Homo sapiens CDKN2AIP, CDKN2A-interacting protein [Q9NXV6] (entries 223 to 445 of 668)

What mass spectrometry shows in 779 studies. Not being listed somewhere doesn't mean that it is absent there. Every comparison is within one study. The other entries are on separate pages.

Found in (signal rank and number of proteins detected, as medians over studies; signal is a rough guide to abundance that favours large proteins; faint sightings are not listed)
• SIG-M5 cells — no. 2300 of 5800 (1 study)
• iPSC-derived microglia — no. 2400 of 6700 (2 studies, 1800 to 3100)
• Panc 10.05 cells — no. 2200 of 5500 (1 study)
• Mast97 cells — no. 2800 of 8700 (1 study)
• BJ-5ta cells — no. 2400 of 6400 (1 study)
• neutrophils — no. 1600 of 3000 (5 studies, 580 to 2700)
• mature monocyte-derived dendritic cells — no. 1800 of 3800 (1 study)
• esophagus — no. 2300 of 5800 (3 studies, 1700 to 2400)
• SUP-T1 cells — no. 1700 of 3100 (1 study)
• induced pluripotent stem cells — no. 2600 of 7700 (14 studies, middle half 2200 to 3000)
• breast tumor — no. 2100 of 4900 (3 studies, 1500 to 3500)
• skin tumor — no. 2400 of 6500 (1 study)
• lung adenocarcinoma cells — no. 2600 of 7100 (2 studies, 1500 to 3700)
• A549-ACE2 cells — no. 2400 of 6000 (2 studies, 1700 to 3000)
• MCF7-TR cells — no. 1700 of 3100 (1 study)
• BT-20 cells — no. 2800 of 8100 (1 study)
• lung tumor — no. 2400 of 5900 (2 studies, 1900 to 2800)
• KYSE-270 cells — no. 2800 of 8300 (1 study)
• OPM-2 cells — no. 2800 of 8100 (1 study)
• Ramos cells — no. 2300 of 5500 (4 studies, 2100 to 2600)
• iPSC-derived astrocytes (Homo sapiens with JC polyomavirus) — no. 2700 of 7600 (1 study)
• organotypic epidermis — no. 2500 of 6700 (1 study)
• OMM2.3 cells — no. 1800 of 3300 (1 study)
• acute myeloid leukemia cells — no. 2000 of 4300 (1 study)
• RPTEC/TERT1 cells — no. 1800 of 3300 (2 studies, 1600 to 2000)
• RPMI-8226 cells — no. 2400 of 6200 (2 studies, 1800 to 3100)
• CHME3 cells — no. 1900 of 3800 (1 study)
• bone marrow mesenchymal stem cells — no. 2600 of 7100 (1 study)
• HK-2 cells — no. 2100 of 4600 (2 studies, 1600 to 2700)
• A549-hACE2 cells — no. 2600 of 6700 (1 study)
• A549-hACE2 cells (Homo sapiens with Severe acute respiratory syndrome coronavirus 2) — no. 2600 of 6700 (1 study)
• MEG-01 cells — no. 2700 of 7300 (2 studies, 2300 to 3100)
• enteroids — no. 2500 of 6300 (1 study)
• T2 cells — no. 2200 of 4700 (1 study)
• A375 cells — no. 2500 of 6100 (11 studies, middle half 2000 to 2600)
• D283 Med cells — no. 3100 of 9600 (1 study)
• THP-1 cells (Homo sapiens with Semliki Forest virus) — no. 2200 of 4900 (1 study)
• CD8+ T cell clones — no. 1700 of 2800 (1 study)
• neuroblastoma cells — no. 2000 of 3800 (1 study)
• cancer cell lines — no. 2600 of 6900 (2 studies)
• MDA-MB-231 cells — no. 2200 of 4900 (29 studies, middle half 1700 to 2700)
• A2780 cells — no. 2500 of 6100 (4 studies, 1400 to 3600)
• mammary epithelial and breast cancer cell lines — no. 2100 of 4300 (1 study)
• MD55A3 cells — no. 2800 of 7700 (1 study)
• intestinal epithelial cell monolayers — no. 2400 of 5500 (1 study)
• ovarian carcinoma — no. 2100 of 4400 (1 study)
• SK-MEL-28 cells — no. 3300 of 11000 (1 study)
• A549-ACE2 cells (Homo sapiens with Severe acute respiratory syndrome coronavirus 2) — no. 2500 of 6000 (2 studies, 1700 to 3300)
• kidney organoids — no. 1900 of 3500 (1 study)
• kidney tubulointerstitium — no. 2600 of 6800 (1 study)
• monocytes — no. 1900 of 3400 (2 studies, 1800 to 2000)
• COR-L24 cells — no. 3000 of 8500 (1 study)
• lung — no. 2800 of 7300 (4 studies, 900 to 3500)
• SW480 and SW620 cells — no. 2000 of 3700 (1 study)
• LNCaP AI cells — no. 2700 of 6700 (1 study)
• HAP1 cells — no. 2700 of 7100 (11 studies, middle half 2500 to 3400)
• ovarian tumor — no. 2800 of 7300 (3 studies, 2700 to 3800)
• tonsil — no. 2300 of 5000 (1 study)
• CCRF-CEM cells — no. 2000 of 3600 (1 study)
• melanoma — no. 2800 of 7300 (3 studies, 1600 to 4000)
• intermediate monocytes — no. 2100 of 4100 (1 study)
• blood neutrophils — no. 2100 of 4000 (5 studies, 1900 to 2700)
• BT-549 cells — no. 2800 of 7000 (3 studies, 2100 to 3200)
• cortical organoids — no. 2300 of 4900 (4 studies, 1700 to 2800)
• DLD-1 cells — no. 2000 of 3800 (7 studies, 1000 to 2600)
• Ewing sarcoma cells — no. 2800 of 7300 (1 study)
• colon goblet cells — no. 2700 of 6800 (1 study)
• microglia — no. 2800 of 7200 (1 study)
• A-498 cells — no. 2900 of 7400 (1 study)
• ARPE-19 cells — no. 2700 of 6600 (2 studies, 2400 to 3000)
• MKL-1 cells (Homo sapiens with Merkel cell polyomavirus) — no. 2100 of 3900 (1 study)
• AMO-1 cells — no. 2100 of 3900 (2 studies, 1300 to 2900)
• DKFZ-BT66 cells — no. 2500 of 5700 (1 study)
• colon mucosa — no. 2300 of 4600 (2 studies)
• cancer-associated fibroblasts — no. 2700 of 6700 (2 studies, 2000 to 3500)
• glioblastoma primary cells — no. 1900 of 3200 (1 study)
• trophectoderm-like cells — no. 3100 of 8600 (1 study)
• 1321N1 cells — no. 3500 of 11000 (1 study)
• MOLT-16 cells — no. 2000 of 3400 (1 study)
• skin fibroblasts — no. 2400 of 4900 (4 studies, 1700 to 2900)
• A673 cells — no. 2600 of 5900 (2 studies, 2400 to 2800)
• MM6 cells — no. 2600 of 5900 (1 study)
• KG-1a cells — no. 2600 of 6000 (1 study)
• cortical plate — no. 1700 of 2600 (1 study)
• KM12C cells — no. 2800 of 6800 (1 study)
• H460 cells — no. 2800 of 6500 (1 study)
• KARPAS-45 cells — no. 2000 of 3400 (1 study)
• SF188 cells — no. 1800 of 2800 (1 study)
• U251 cells — no. 2500 of 5400 (3 studies, 2300 to 3700)
• iPSC-derived cardiac cells — no. 2800 of 6800 (1 study)
• low-grade serous ovarian carcinoma cell lines — no. 2500 of 5500 (1 study)
• NCI-H660 cells — no. 3300 of 9500 (1 study)
• 22Rv1 cells — no. 2500 of 5200 (7 studies, 1400 to 3400)
• BE(2)-C cells — no. 2500 of 5400 (2 studies, 1400 to 3700)
• P12-ICHIKAWA cells — no. 2000 of 3300 (1 study)
• colorectal tumor — no. 3100 of 8000 (2 studies, 2700 to 3500)
• prostate cancer organoids — no. 2900 of 7100 (1 study)
• ALL-SIL cells — no. 2000 of 3300 (1 study)
• pleura — no. 2600 of 5500 (1 study)
• cultured breast cell line — no. 2900 of 6900 (1 study)
• GP2d cells — no. 2700 of 6200 (1 study)
• adipose tissue mast cells — no. 1900 of 3000 (1 study)
• SD-1 cells — no. 2600 of 5700 (1 study)
• frontal lobe — no. 1900 of 3000 (1 study)
• LNCaP cells — no. 2700 of 6100 (6 studies, 1400 to 3700)
• iPS cells — no. 3000 of 7100 (2 studies, 2400 to 3500)
• kidney tubules — no. 2500 of 5000 (1 study)
• Huh7 cells (Homo sapiens with SARS coronavirus) — no. 2800 of 6500 (1 study)
• dermal fibroblasts — no. 2800 of 6200 (4 studies, 1800 to 3900)
• lentoid bodies — no. 3300 of 8700 (1 study)
• cerebral organoids — no. 3100 of 7500 (3 studies, 2100 to 3100)
• fibroblasts (Homo sapiens with Human betaherpesvirus 5) — no. 2900 of 6900 (1 study)
• THP-1 cells (Homo sapiens with Mycobacterium marinum) — no. 2000 of 3100 (1 study)
• skin mast cells — no. 1900 of 2900 (1 study)
• Hs 578T cells — no. 2600 of 5500 (1 study)
• hepatocytes — no. 2600 of 5200 (2 studies, 2000 to 3200)
• pancreatic tumor — no. 3200 of 8200 (2 studies, 3100 to 3400)
• colorectal cancer organoids — no. 2800 of 6300 (2 studies, 1900 to 3800)
• RCC4 cells — no. 2800 of 6300 (1 study)
• HSB-2 cells — no. 2100 of 3300 (1 study)
• HEK293 cells — no. 3000 of 7100 (31 studies, middle half 2500 to 3700)
• Calu-3 cells — no. 3100 of 7400 (2 studies)
• KG-1 cells — no. 2800 of 6000 (1 study)
• breast — no. 2900 of 6600 (2 studies, 1700 to 4200)
• skeletal muscle myotubes — no. 2100 of 3400 (2 studies, 2000 to 2300)
• SW1463 cells — no. 3400 of 8600 (1 study)
• RD cells — no. 3200 of 7700 (2 studies, 2900 to 3500)
• Caco-2 cells (Homo sapiens with Severe acute respiratory syndrome coronavirus 2) — no. 2600 of 5200 (3 studies, 2600 to 3500)
• dental pulp stem cells — no. 2400 of 4400 (1 study)
• MCF10A cells — no. 3000 of 6800 (6 studies, 2200 to 3800)
• Hep3B2.1-7 cells — no. 3000 of 6600 (1 study)
• ACHN cells — no. 2100 of 3400 (1 study)
• colon submucosa/wall — no. 2000 of 3000 (1 study)
• HEK293T cells — no. 3000 of 6700 (24 studies, middle half 2400 to 4000)
• Calu-3 cells (Homo sapiens with Severe acute respiratory syndrome coronavirus 2) — no. 3200 of 7400 (3 studies, 2300 to 3300)
• K562 cells — no. 3000 of 6500 (18 studies, middle half 2100 to 3100)
• KURAMOCHI cells — no. 2600 of 5100 (1 study)
• HCT116 cells — no. 3100 of 7000 (14 studies, middle half 2900 to 3500)
• patient-derived tumoroids — no. 3000 of 6600 (1 study)
• skin — no. 2700 of 5300 (2 studies, 2000 to 3400)
• glioma stem cells — no. 3100 of 7000 (3 studies, 1800 to 3600)
• SW480 cells — no. 3200 of 7400 (6 studies, 2900 to 3800)
• LP-1 cells — no. 3400 of 8100 (1 study)
• iPSC-derived cardiomyocytes — no. 2900 of 6300 (4 studies, 1600 to 3600)
• PC-3 cells — no. 3000 of 6600 (8 studies, middle half 2500 to 3300)
• pluripotent stem cell-derived neurons — no. 2400 of 4100 (1 study)
• Capan-2 cells — no. 2600 of 4900 (1 study)
• H9 embryonic stem cells — no. 2500 of 4600 (1 study)
• glioblastoma cells — no. 3500 of 8700 (2 studies, 1700 to 5300)
• IMR-90 cells — no. 3200 of 7500 (1 study)
• QH cells — no. 2300 of 3500 (1 study)
• nasal epithelium ALI culture — no. 2500 of 4300 (1 study)
• HMy2.C1R cells — no. 3400 of 7700 (1 study)
• granulosa cells — no. 2800 of 5200 (2 studies, 2400 to 3100)
• intestinal organoid monolayers (Homo sapiens with microbial community) — no. 3100 of 6300 (1 study)
• nasal epithelium ALI culture (Homo sapiens with Severe acute respiratory syndrome coronavirus 2) — no. 2500 of 4300 (1 study)
• VL-17A cells — no. 3000 of 6100 (1 study)
• T47D cells — no. 2900 of 5600 (5 studies, 2200 to 4000)
• DKFZ-BT40 cells — no. 2900 of 5600 (1 study)
• HT-29 cells — no. 3500 of 8300 (4 studies, 2900 to 4300)
• BeWo b30 cells — no. 2400 of 4000 (1 study)
• OECM-1 cells — no. 3200 of 6700 (1 study)
• head and neck squamous cell carcinoma tumor — no. 3700 of 9200 (1 study)
• bronchial epithelial cells — no. 2400 of 3700 (1 study)
• NCI-H1975 cells — no. 3500 of 7900 (1 study)
• HFF-1 cells — no. 3300 of 7200 (2 studies, 3100 to 3400)
• EBC-1 cells — no. 3300 of 7100 (1 study)
• valve interstitial cells — no. 3400 of 7600 (1 study)
• astrocytes (Homo sapiens with Human immunodeficiency virus 1 with Severe acute respiratory syndrome coronavirus 2) — no. 2900 of 5600 (1 study)
• brain organoids (Homo sapiens with Oropouche virus) — no. 2800 of 5200 (1 study)
• HCT-15 cells — no. 3000 of 5900 (2 studies, 2800 to 3200)
• SW48 cells — no. 2300 of 3400 (1 study)
• jejunal enterocytes — no. 3100 of 6200 (1 study)
• iPSC-derived endothelial cells — no. 3200 of 6700 (1 study)
• metastatic pancreatic ductal adenocarcinoma tumor — no. 3300 of 7000 (1 study)
• MCF-7 cells — no. 3400 of 7400 (13 studies, middle half 2700 to 4000)
• U2OS cells — no. 3400 of 7500 (8 studies, middle half 3000 to 4300)
• skeletal muscle — no. 2800 of 5100 (1 study)
• iPSC-derived astrocytes — no. 3300 of 6800 (4 studies, 2600 to 4100)
• liver — no. 3200 of 6500 (4 studies, 2700 to 4900)
• CuFi-5 cells — no. 2400 of 3700 (1 study)
• JHOC-5 cells — no. 3300 of 6900 (2 studies, 2500 to 4100)
• A549 cells (Homo sapiens with Human adenovirus C serotype 5) — no. 3000 of 5600 (1 study)
• OE33 cells — no. 2400 of 3700 (1 study)
• astrocytes (Homo sapiens with Severe acute respiratory syndrome coronavirus 2) — no. 3000 of 5600 (1 study)
• SK-MEL-147 cells — no. 3600 of 8000 (1 study)
• iPSC-derived macrophages — no. 3400 of 7200 (2 studies, 3200 to 3700)
• KGN cells — no. 2700 of 4600 (2 studies, 2600 to 2900)
• SNU-423 cells — no. 3300 of 6600 (1 study)
• colorectal adenoma — no. 2900 of 5200 (2 studies, 2800 to 3000)
• MIA PaCa-2 cells — no. 3300 of 6500 (6 studies, 2400 to 4300)
• KM12 cells — no. 3000 of 5500 (2 studies, 2200 to 3800)
• jejunal enteroids — no. 3300 of 6700 (1 study)
• Expi293F cells — no. 2400 of 3400 (1 study)
• UM-UC-3 cells — no. 2900 of 5200 (1 study)
• iPSC-derived cardioids — no. 2800 of 4600 (1 study)
• HepAD38 cells — no. 2700 of 4400 (1 study)
• ES-2 cells — no. 2800 of 4800 (1 study)
• U-87 MG cells — no. 3600 of 7900 (2 studies, 3100 to 4200)
• A549-ACE2 cells (Homo sapiens with Severe acute respiratory syndrome-related coronavirus) — no. 3100 of 5700 (1 study)
• A549 cells (Homo sapiens with Severe acute respiratory syndrome coronavirus 2) — no. 3200 of 6000 (2 studies, 3000 to 3400)
• pancreatic islets — no. 3000 of 5200 (2 studies, 2000 to 4000)
• Flp-In 293 cells — no. 3600 of 7700 (1 study)
• A549 cells — no. 3500 of 7200 (19 studies, middle half 3200 to 4400)
• GAMG cells — no. 3600 of 7400 (1 study)
• gingival fibroblasts (Homo sapiens with Human alphaherpesvirus 1) — no. 3000 of 5200 (1 study)
• skin organoid epidermis — no. 3500 of 7100 (1 study)
• iPSC-derived neurons — no. 3400 of 6800 (6 studies, 2400 to 4300)
• HEK293A cells — no. 2800 of 4400 (1 study)
• AC16 cells — no. 3400 of 6500 (2 studies)
• iPSC-derived cortical neurons — no. 3100 of 5500 (2 studies)
• pancreas — no. 3400 of 6300 (2 studies, 2300 to 4400)
• pericytes (Homo sapiens with Severe acute respiratory syndrome coronavirus 2) — no. 3400 of 6500 (1 study)
• SK-MEL-2 cells — no. 3400 of 6600 (1 study)
• OKF6/TERT1 cells — no. 2700 of 4100 (1 study)
• prostate cancer cells — no. 3900 of 8400 (2 studies, 3700 to 4100)
• HEK293 Flp-In cells — no. 3900 of 8400 (1 study)
• HPAF-II cells — no. 3000 of 4900 (1 study)
• coronary artery smooth muscle cells — no. 2700 of 4000 (1 study)
• OVCAR-8 cells — no. 3400 of 6300 (2 studies, 2800 to 4000)
• pericytes (Homo sapiens with Human immunodeficiency virus 1 with Severe acute respiratory syndrome coronavirus 2) — no. 3500 of 6500 (1 study)
• AC16 cells (Homo sapiens with Severe acute respiratory syndrome coronavirus 2) — no. 2800 of 4400 (1 study)
• keratinocytes — no. 2900 of 4600 (2 studies, 2700 to 3100)